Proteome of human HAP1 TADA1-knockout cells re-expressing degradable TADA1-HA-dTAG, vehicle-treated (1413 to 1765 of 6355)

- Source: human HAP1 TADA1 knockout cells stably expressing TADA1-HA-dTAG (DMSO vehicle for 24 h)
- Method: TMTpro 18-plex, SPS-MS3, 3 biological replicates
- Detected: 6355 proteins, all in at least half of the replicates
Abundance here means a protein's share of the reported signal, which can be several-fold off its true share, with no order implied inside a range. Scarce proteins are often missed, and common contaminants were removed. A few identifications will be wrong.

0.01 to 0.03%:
Very long-chain specific acyl-CoA dehydrogenase, mitochondrial (ACADVL); Beta-adducin (ADD2); ATPase family gene 2 protein homolog A (AFG2A); AH receptor-interacting protein (AIP); A-kinase anchor protein 1, mitochondrial (AKAP1); A-kinase anchor protein 9 (AKAP9); Retinal dehydrogenase 2 (ALDH1A2); RNA demethylase ALKBH5 (ALKBH5); Anaphase-promoting complex subunit 5 (ANAPC5); Anaphase-promoting complex subunit 7 (ANAPC7); Ankyrin-2 (ANK2); Annexin A11 (ANXA11); AP-2 complex subunit mu (AP2M1); E3 ubiquitin-protein ligase ARIH1 (ARIH1); Actin-related protein 2/3 complex subunit 4 (ARPC4); Isoaspartyl peptidase/L-asparaginase (ASRGL1); Endoplasmic reticulum transmembrane helix translocase (ATP13A1); Sodium/potassium-transporting ATPase subunit beta-3 (ATP1B3); V-type proton ATPase subunit E 1 (ATP6V1E1).
Aurora kinase B (AURKB); 3'(2'),5'-bisphosphate nucleotidase 1 (BPNT1); Integrator complex assembly factor BRAT1 (BRAT1); Bromodomain-containing protein 4 (BRD4); TATA-binding protein-associated factor 172 (BTAF1); Protein BUD31 homolog (BUD31); Bystin (BYSL); Leydig cell tumor 10 kDa protein homolog (C19orf53); Calpain-2 catalytic subunit (CAPN2); F-actin-capping protein subunit alpha-1 (CAPZA1); Histone-arginine methyltransferase CARM1 (CARM1); Chromobox protein homolog 1 (CBX1); Cyclin-A2 (CCNA2); Cyclin-K (CCNK); Cyclin-dependent kinase 4 (CDK4); Cyclin-dependent kinase 5 (CDK5); CDK5 regulatory subunit-associated protein 3 (CDK5RAP3); Cilia- and flagella-associated protein 298 (CFAP298); Craniofacial development protein 1 (CFDP1).
Cofilin-2 (CFL2); Chromatin assembly factor 1 subunit B (CHAF1B); Chromodomain-helicase-DNA-binding protein 7 (CHD7); Clathrin interactor 1 (CLINT1); Mitochondrial disaggregase (CLPB); CCHC-type zinc finger nucleic acid binding protein (CNBP); CCR4-NOT transcription complex subunit 10 (CNOT10); CCR4-NOT transcription complex subunit 2 (CNOT2); 2',3'-cyclic-nucleotide 3'-phosphodiesterase (CNP); COP9 signalosome complex subunit 6 (COPS6); Carboxypeptidase D (CPD); Casein kinase I isoform alpha (CSNK1A1); Cleavage stimulation factor subunit 2 (CSTF2); Cullin-5 (CUL5); Coxsackievirus and adenovirus receptor (CXADR); Lanosterol 14-alpha demethylase (CYP51A1); CYFIP-related Rac1 interactor B (CYRIB); DDB1- and CUL4-associated factor 7 (DCAF7); Protein DDI1 homolog 2 (DDI2).
Probable ATP-dependent RNA helicase DDX20 (DDX20); ATP-dependent DNA helicase DDX31 (DDX31); Probable ATP-dependent RNA helicase DDX41 (DDX41); Probable ATP-dependent RNA helicase DDX49 (DDX49); ATP-dependent RNA helicase DDX50 (DDX50); Probable ATP-dependent RNA helicase DDX52 (DDX52); DNA fragmentation factor subunit alpha (DFFA); ATP-dependent RNA helicase DHX8 (DHX8); Protein diaphanous homolog 2 (DIAPH2); Endoribonuclease Dicer (DICER1); Disco-interacting protein 2 homolog B (DIP2B); DnaJ homolog subfamily B member 11 (DNAJB11); DnaJ homolog subfamily C member 11 (DNAJC11); Mitochondrial import inner membrane translocase subunit TIM14 (DNAJC19); DnaJ homolog subfamily C member 2 (DNAJC2); Developmentally-regulated GTP-binding protein 2 (DRG2); Thymidylate kinase (DTYMK); Dual specificity protein phosphatase 9 (DUSP9); Cytoplasmic dynein 2 heavy chain 1 (DYNC2H1).
EH domain-containing protein 4 (EHD4); eIF-2-alpha kinase GCN2 (EIF2AK4); Translation initiation factor eIF2B subunit epsilon (EIF2B5); Eukaryotic translation initiation factor 3 subunit K (EIF3K); Eukaryotic translation initiation factor 4 gamma 3 (EIF4G3); Eukaryotic translation initiation factor 4H (EIF4H); Eukaryotic translation initiation factor 6 (EIF6); ELAV-like protein 1 (ELAVL1); Elongator complex protein 2 (ELP2); Protein enabled homolog (ENAH); Epidermal growth factor receptor substrate 15 (EPS15); Enhancer of rudimentary homolog (ERH); ERO1-like protein alpha (ERO1A); Exocyst complex component 1 (EXOC1); Exosome complex component RRP42 (EXOSC7); Acyl-CoA 6-desaturase (FADS2); FAS-associated factor 2 (FAF2); Farnesyl pyrophosphate synthase (FDPS); Peptidyl-prolyl cis-trans isomerase FKBP10 (FKBP10).
Fibronectin type-III domain-containing protein 3A (FNDC3A); Protein farnesyltransferase/geranylgeranyltransferase type-1 subunit alpha (FNTA); Ferritin heavy chain (FTH1); Cyclin-G-associated kinase (GAK); Rab GDP dissociation inhibitor alpha (GDI1); ATPase GET3 (GET3); Gamma-glutamylcyclotransferase (GGCT); Gamma-glutamyl hydrolase (GGH); Glutamate dehydrogenase 1, mitochondrial (GLUD1); GDP-mannose 4,6 dehydratase (GMDS); Glucosamine 6-phosphate N-acetyltransferase (GNPNAT1); Golgi reassembly-stacking protein 2 (GORASP2); G patch domain-containing protein 4 (GPATCH4); COP9 signalosome complex subunit 1 (GPS1); Beta-adrenergic receptor kinase 1 (GRK2); General transcription factor 3C polypeptide 5 (GTF3C5); GTP-binding protein 1 (GTPBP1); Gametocyte-specific factor 1 (GTSF1); Glycogen [starch] synthase, muscle (GYS1).
Histone H2AX (H2AX); Very-long-chain (3R)-3-hydroxyacyl-CoA dehydratase 3 (HACD3); Histone acetyltransferase type B catalytic subunit (HAT1); Beta-hexosaminidase subunit alpha (HEXA); Hepatocyte growth factor-regulated tyrosine kinase substrate (HGS); Signal peptide peptidase (HM13); High mobility group protein HMGI-C (HMGA2); High mobility group protein B3 (HMGB3); Estradiol 17-beta-dehydrogenase 11 (HSD17B11); Hsp70-binding protein 1 (HSPBP1); 17S U2 SnRNP complex component HTATSF1 (HTATSF1); Huntingtin (HTT); Isocitrate dehydrogenase [NADP], mitochondrial (IDH2); Scaffold protein ILK (ILK); 2-hydroxyacyl-CoA lyase 2 (ILVBL); Integrator complex subunit 1 (INTS1); Importin-8 (IPO8); Isochorismatase domain-containing protein 1 (ISOC1); E3 ubiquitin-protein ligase Itchy homolog (ITCH).
Integrin beta-1 (ITGB1); Inositol 1,4,5-trisphosphate-gated calcium channel ITPR2 (ITPR2); Kinesin-like protein KIF2A (KIF2A); Kinesin heavy chain isoform 5C (KIF5C); Lysine-rich nucleolar protein 1 (KNOP1); KRR1 small subunit processome component homolog (KRR1); Endoribonuclease LACTB2 (LACTB2); Laminin subunit gamma-1 (LAMC1); La-related protein 7 (LARP7); LIM and SH3 domain protein 1 (LASP1); Vesicular integral-membrane protein VIP36 (LMAN2); E3 ubiquitin-protein ligase LRSAM1 (LRSAM1); Acyl-protein thioesterase 1 (LYPLA1); Mitotic spindle assembly checkpoint protein MAD2A (MAD2L1); Melanoma-associated antigen D2 (MAGED2); Alpha-mannosidase 2C1 (MAN2C1); Microtubule-associated protein 1S (MAP1S); Dual specificity mitogen-activated protein kinase kinase 1 (MAP2K1); Dual specificity mitogen-activated protein kinase kinase 2 (MAP2K2).
Myristoylated alanine-rich C-kinase substrate (MARCKS); Muscleblind-like protein 1 (MBNL1/MBNL2); Malignant T-cell-amplified sequence 1 (MCTS1); Mediator of RNA polymerase II transcription subunit 1 (MED1); Protein MEMO1 (MEMO1); N(6)-adenosine-methyltransferase catalytic subunit METTL3 (METTL3); Protein MIX23 (MIX23); Methylmalonyl-CoA mutase, mitochondrial (MMUT); Mannosyl-oligosaccharide glucosidase (MOGS); Methylthioribose-1-phosphate isomerase (MRI1); Large ribosomal subunit protein uL1m (MRPL1); Small ribosomal subunit protein mS31 (MRPS31); Small ribosomal subunit protein uS5m (MRPS5); Small ribosomal subunit protein uS9m (MRPS9); S-methyl-5'-thioadenosine phosphorylase (MTAP); Mitochondrial carrier homolog 2 (MTCH2); Myotrophin (MTPN); Myelin expression factor 2 (MYEF2); MYG1 exonuclease (MYG1).
Myosin regulatory light chain 12A (MYL12A/MYL12B/MYL9); Unconventional myosin-Ic (MYO1C); N-alpha-acetyltransferase 10 (NAA10); NEDD8-activating enzyme E1 regulatory subunit (NAE1); N-acetylneuraminate-9-phosphate synthase (NANS); Alpha-soluble NSF attachment protein (NAPA); NADH dehydrogenase [ubiquinone] 1 alpha subcomplex subunit 10, mitochondrial (NDUFA10); NADH dehydrogenase [ubiquinone] 1 alpha subcomplex subunit 8 (NDUFA8); Acyl carrier protein, mitochondrial (NDUFAB1); NADH dehydrogenase [ubiquinone] 1 alpha subcomplex assembly factor 2 (NDUFAF2); NADH dehydrogenase [ubiquinone] 1 beta subcomplex subunit 5, mitochondrial (NDUFB5); NADH dehydrogenase [ubiquinone] 1 beta subcomplex subunit 6 (NDUFB6); NADH dehydrogenase [ubiquinone] iron-sulfur protein 3, mitochondrial (NDUFS3); Serine/threonine-protein kinase Nek9 (NEK9); Neurofibromin (NF1); Cysteine desulfurase (NFS1); Na(+)/H(+) exchange regulatory cofactor NHE-RF1 (NHERF1); Nipped-B-like protein (NIPBL); Nucleolar protein 10 (NOL10).
Nucleolar protein 6 (NOL6); U3 small nucleolar RNA-associated protein NOL7 (NOL7); Polynucleotide 5'-hydroxyl-kinase NOL9 (NOL9); Nucleolar protein 9 (NOP9); Nitric oxide synthase-interacting protein (NOSIP); NPC intracellular cholesterol transporter 2 (NPC2); 28S rRNA (cytosine-C(5))-methyltransferase (NSUN5); NudC domain-containing protein 1 (NUDCD1); NudC domain-containing protein 3 (NUDCD3); Nuclear pore glycoprotein p62 (NUP62); Nucleolar and spindle-associated protein 1 (NUSAP1); Origin recognition complex subunit 2 (ORC2); Origin recognition complex subunit 4 (ORC4); Ubiquitin thioesterase OTUB1 (OTUB1); Mitochondrial inner membrane protein OXA1L (OXA1L); Prolyl 4-hydroxylase subunit alpha-1 (P4HA1); Polyadenylate-binding protein 2 (PABPN1); Bifunctional 3'-phosphoadenosine 5'-phosphosulfate synthase 1 (PAPSS1); Pre-mRNA cleavage complex 2 protein Pcf11 (PCF11).
Pyruvate dehydrogenase protein X component, mitochondrial (PDHX); Pyridoxal-dependent decarboxylase domain-containing protein 1 (PDXDC1); Glycerol-3-phosphate phosphatase (PGP); Phosphorylase b kinase regulatory subunit beta (PHKB); Peptidyl-prolyl cis-trans isomerase NIMA-interacting 1 (PIN1); Pirin (PIR); Phosphatidylinositol transfer protein alpha isoform (PITPNA); Serine/threonine-protein kinase N2 (PKN2); 1-phosphatidylinositol 4,5-bisphosphate phosphodiesterase beta-3 (PLCB3); Pleiotropic regulator 1 (PLRG1); RNA-binding protein PNO1 (PNO1); DNA-directed RNA polymerase I subunit RPA49 (POLR1E); DNA-directed RNA polymerase I subunit RPA34 (POLR1G); DNA-directed RNA polymerases I, II, and III subunit RPABC1 (POLR2E); Inorganic pyrophosphatase 2, mitochondrial (PPA2); Nuclear inhibitor of protein phosphatase 1 (PPP1R8); Serine/threonine-protein phosphatase 2A 56 kDa regulatory subunit delta isoform (PPP2R5D); Serine/threonine-protein phosphatase 4 regulatory subunit 3A (PPP4R3A); Serine/threonine-protein phosphatase 6 catalytic subunit (PPP6C).
Peptidylprolyl isomerase domain and WD repeat-containing protein 1 (PPWD1); Thioredoxin-dependent peroxide reductase, mitochondrial (PRDX3); Prolyl endopeptidase-like (PREPL); DNA primase small subunit (PRIM1); Pre-mRNA-splicing factor 38B (PRPF38B); Phosphoribosyl pyrophosphate synthase-associated protein 2 (PRPSAP2); Protein PRRC1 (PRRC1); Peroxiredoxin-like 2A (PRXL2A); Proteasome subunit beta type-1 (PSMB1); Proteasome subunit beta type-3 (PSMB3); Proteasome subunit beta type-4 (PSMB4); Proteasome assembly chaperone 2 (PSMG2); Phosphoserine phosphatase (PSPH); Focal adhesion kinase 1 (PTK2); Prothymosin alpha (PTMA); Tyrosine-protein phosphatase non-receptor type 23 (PTPN23); Pseudouridylate synthase 1 homolog (PUS1); Ras-related protein Rab-18 (RAB18); Ras-related protein Rab-1A (RAB1A).
Ras-related protein Rab-5C (RAB5C); Ras-related protein Rab-8A (RAB8A); Rab-like protein 6 (RABL6); Ran-binding protein 3 (RANBP3); E3 ubiquitin-protein ligase RBBP6 (RBBP6); Pre-mRNA-splicing factor RBM22 (RBM22); RNA-binding protein 6 (RBM6); RNA 3'-terminal phosphate cyclase-like protein (RCL1); RNA exonuclease 4 (REXO4); Replication factor C subunit 2 (RFC2); GTP-binding protein Rheb (RHEB); 2-iminobutanoate/2-iminopropanoate deaminase (RIDA); Rho-associated protein kinase 2 (ROCK2); Ribosome production factor 2 homolog (RPF2); Ribose-5-phosphate isomerase (RPIA); Ribosomal protein uL30-like (RPL7L1); Small ribosomal subunit protein uS11 (RPS14); Ras suppressor protein 1 (RSU1); Replication termination factor 2 (RTF2).
Phosphatidylinositol-3-phosphatase SAC1 (SACM1L); Protein SCAF11 (SCAF11); SR-related and CTD-associated factor 8 (SCAF8); Selenocysteine lyase (SCLY); Protein SDA1 homolog (SDAD1); 45 kDa calcium-binding protein (SDF4); Selenide, water dikinase 1 (SEPHS1); Histone-lysine N-methyltransferase SETDB1 (SETDB1); Sideroflexin-1 (SFXN1); Superkiller complex protein 2 (SKIC2); Superkiller complex protein 8 (SKIC8); Tricarboxylate transport protein, mitochondrial (SLC25A1); Mitochondrial adenyl nucleotide antiporter SLC25A24 (SLC25A24); SRA stem-loop-interacting RNA-binding protein, mitochondrial (SLIRP); SWI/SNF-related matrix-associated actin-dependent regulator of chromatin subfamily A containing DEAD/H box 1 (SMARCAD1); Survival of motor neuron-related-splicing factor 30 (SMNDC1); Sphingomyelin phosphodiesterase 4 (SMPD4); U2 small nuclear ribonucleoprotein A' (SNRPA1); U2 small nuclear ribonucleoprotein B'' (SNRPB2).
Small nuclear ribonucleoprotein E (SNRPE); Sterol O-acyltransferase 1 (SOAT1); Superoxide dismutase [Mn], mitochondrial (SOD2); Serine palmitoyltransferase 1 (SPTLC1); Serine palmitoyltransferase 2 (SPTLC2); Sorcin (SRI); Signal recognition particle receptor subunit beta (SRPRB); Signal transducing adapter molecule 1 (STAM); Signal transducer and activator of transcription 1-alpha/beta (STAT1); Serine/threonine-protein kinase 26 (STK26); Stomatin-like protein 2, mitochondrial (STOML2); Small ubiquitin-related modifier 1 (SUMO1/SUMO1P1); ATP-dependent RNA helicase SUPV3L1, mitochondrial (SUPV3L1); Switch-associated protein 70 (SWAP70); Threonine--tRNA ligase, mitochondrial (TARS2); Deoxyribonuclease TATDN1 (TATDN1); TBC1 domain family member 15 (TBC1D15); Tubulin-folding cofactor B (TBCB); Transducin beta-like protein 2 (TBL2).
Telomere length regulation protein TEL2 homolog (TELO2); Protein TFG (TFG); Tuftelin-interacting protein 11 (TFIP11); THO complex subunit 5 (THOC5); tRNA (guanine(6)-N(2))-methyltransferase THUMP3 (THUMPD3); Mitochondrial import inner membrane translocase subunit Tim21 (TIMM21); Thymidine kinase, cytosolic (TK1); Transportin-2 (TNPO2); Mitochondrial import receptor subunit TOM22 homolog (TOMM22); Mitochondrial import receptor subunit TOM34 (TOMM34); DNA topoisomerase 2-binding protein 1 (TOPBP1); Tumor protein D52 (TPD52); Tumor protein D54 (TPD52L2); Tropomyosin beta chain (TPM2); E3 ubiquitin-protein ligase TRIM33 (TRIM33); Telomerase RNA component interacting RNase (TRIR); tRNA (adenine(58)-N(1))-methyltransferase non-catalytic subunit TRM6 (TRMT6); Elongation factor Ts, mitochondrial (TSFM); Tumor susceptibility gene 101 protein (TSG101).
Tetratricopeptide repeat protein 27 (TTC27); Dual specificity protein kinase TTK (TTK); Tubulin alpha-1C chain (TUBA1C); Thioredoxin domain-containing protein 12 (TXNDC12); Thioredoxin domain-containing protein 9 (TXNDC9); Ubiquitin-conjugating enzyme E2 K (UBE2K); NEDD8-conjugating enzyme Ubc12 (UBE2M); Ubiquitin conjugation factor E4 B (UBE4B); Ubiquitin domain-containing protein UBFD1 (UBFD1); Ubiquitin carboxyl-terminal hydrolase isozyme L5 (UCHL5); Regulator of nonsense transcripts 2 (UPF2); Regulator of nonsense transcripts 3B (UPF3B); Unhealthy ribosome biogenesis protein 2 homolog (URB2); Ubiquitin carboxyl-terminal hydrolase 24 (USP24); Ubiquitin carboxyl-terminal hydrolase 48 (USP48); Utrophin (UTRN); Vacuolar protein sorting-associated protein 26A (VPS26A); pre-mRNA 3' end processing protein WDR33 (WDR33); WD repeat-containing protein 5 (WDR5).
WD repeat-containing protein 70 (WDR70); Serine/threonine-protein kinase WNK1 (WNK1); Pre-mRNA-splicing regulator WTAP (WTAP); Synaptobrevin homolog YKT6 (YKT6); 3'-5' RNA helicase YTHDC2 (YTHDC2); Zinc finger CCCH domain-containing protein 11A (ZC3H11A); Zinc finger CCCH domain-containing protein 14 (ZC3H14); Zinc finger CCHC domain-containing protein 8 (ZCCHC8); Zinc finger protein ZPR1 (ZPR1); Zinc finger Ran-binding domain-containing protein 2 (ZRANB2); Zyxin (ZYX).